== TG 68:5 ==

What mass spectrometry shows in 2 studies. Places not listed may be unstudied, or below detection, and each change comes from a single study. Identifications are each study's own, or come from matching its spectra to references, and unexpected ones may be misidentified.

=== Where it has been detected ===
- inguinal adipose tissue (Mus musculus)	1 study
- perigonadal adipose tissue (Mus musculus)	1 study

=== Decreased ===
- lauric acid-rich diet vs normal chow, both with vehicle [plasma of female mice with experimental autoimmune encephalomyelitis]: 8.4× (n=9)